Title: Succinate dehydrogenase [ubiquinone] flavoprotein subunit, mitochondrial (SDHA) in Macaca mulatta

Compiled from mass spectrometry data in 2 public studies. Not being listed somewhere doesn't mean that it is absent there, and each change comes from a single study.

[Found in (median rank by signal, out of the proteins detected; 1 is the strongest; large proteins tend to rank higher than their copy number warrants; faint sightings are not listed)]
- liver  #120 of 4900 (1 study)
- heart  #110 of 3300 (1 study)
- kidney  #160 of 5900 (1 study)
- adrenal gland  #210 of 7100 (1 study)
- duodenum  #250 of 5900 (1 study)
- thymus  #320 of 6800 (1 study)
- pancreas  #310 of 5300 (1 study)
- skeletal muscle  #220 of 2000 (1 study)
- pituitary gland  #420 of 7200 (1 study)
- superior temporal gyrus  #380 of 6000 (1 study)
- hypothalamus  #400 of 6100 (1 study)
- supramarginal gyrus  #400 of 6200 (1 study)
- cecum  #460 of 6500 (1 study)
- frontal pole  #460 of 6000 (1 study)
- ileocecum  #500 of 5300 (1 study)
- spleen  #570 of 6400 (1 study)
- thyroid gland  #550 of 5000 (1 study)
- stomach  #670 of 6600 (1 study)
- aortic arch  #570 of 4800 (1 study)
- fallopian tube  #660 of 6400 (1 study)
- hippocampus  #650 of 5800 (1 study)
- primary visual cortex  #300 of 1200 (1 study)
- uterus  #660 of 4800 (1 study)
- facial skin  #600 of 3400 (1 study)
- femoral vein  #680 of 3300 (1 study)
- femoral artery  #720 of 3500 (1 study)
- lung  #970 of 6200 (1 study)
- entorhinal cortex  #460 of 1300 (1 study)
- dorsolateral prefrontal cortex  #430 of 1100 (1 study)
- carotid artery  #900 of 4500 (1 study)
- skin of back  #1100 of 5300 (1 study)